Title: coil Coilin, Drosophila melanogaster [A1Z7A8]

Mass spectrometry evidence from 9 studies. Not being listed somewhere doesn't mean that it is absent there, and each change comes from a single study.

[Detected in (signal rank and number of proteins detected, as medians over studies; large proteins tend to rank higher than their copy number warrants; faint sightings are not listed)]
prepupa: #850 of 6900 (1 study)
preblastoderm embryo extract: #1300 of 2500 (1 study)
testis: #2200 of 5700 (1 study)
S2R+ cells: #3000 of 4200 (1 study)

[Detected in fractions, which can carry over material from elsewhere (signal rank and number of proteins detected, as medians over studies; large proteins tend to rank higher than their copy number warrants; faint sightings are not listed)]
Kc167 cells, nucleus: #410 of 3600 (1 study)
embryo, nucleus: #480 of 3600 (1 study)

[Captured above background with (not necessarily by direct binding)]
Staufen-GFP pull-down vs GFP alone — anti-GFP pull-downs from ovaries of transgenic Drosophila melanogaster flies — quantified only in Staufen (n=3)
poly(I:C) vs poly(C) — nucleic acid affinity pull-downs from lysates of Drosophila melanogaster S2 cells — 8.9-fold (n=4)
SmD3::HA pull-down vs no-tag control — anti-HA pull-downs from wing imaginal discs of third-instar Drosophila melanogaster larvae — 2.2-fold (n=4)